**Metabolites identified in kale leaves (Brassica oleracea)**

Packaged kale leaves were extracted and analysed by untargeted liquid chromatography with tandem mass spectrometry within a broad survey of foods. Compound names come from library matching of fragment spectra, so most of the leaf's metabolites are not represented.

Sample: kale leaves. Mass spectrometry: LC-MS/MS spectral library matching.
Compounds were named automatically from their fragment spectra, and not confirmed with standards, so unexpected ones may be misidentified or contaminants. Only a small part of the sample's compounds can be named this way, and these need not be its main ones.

Phenylalanine
Sinapic acid
Tryptophan
Tyrosine

Sinapic acid is a hydroxycinnamic acid that is especially abundant in plants of the cabbage family, where it is stored as sinapoyl esters.